# Trypanosoma cruzi Uncharacterized protein (TCDM_09282) [V5AQC4]

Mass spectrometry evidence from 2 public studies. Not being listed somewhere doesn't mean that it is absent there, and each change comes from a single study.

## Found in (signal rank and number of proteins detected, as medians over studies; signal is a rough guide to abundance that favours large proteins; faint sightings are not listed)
cultured cells | #2300 of 3700 (1 study)

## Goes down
metacyclic trypomastigotes vs epimastigotes, in Trypanosoma cruzi Sylvio X10 metacyclic trypomastigotes purified from culture vs Trypanosoma cruzi Sylvio X10 epimastigotes from axenic culture: 6.7-fold (n=4)
amastigotes vs epimastigotes, in Trypanosoma cruzi Sylvio X10 amastigotes purified from infected H9-C2 cardiomyocyte cultures vs Trypanosoma cruzi Sylvio X10 epimastigotes from axenic culture: 3.8-fold (n=4)
cell-derived trypomastigotes vs epimastigotes, in Trypanosoma cruzi Sylvio X10 cell culture-derived trypomastigotes from infected H9-C2 cardiomyocyte cultures vs Trypanosoma cruzi Sylvio X10 epimastigotes from axenic culture: 4.3-fold (n=4)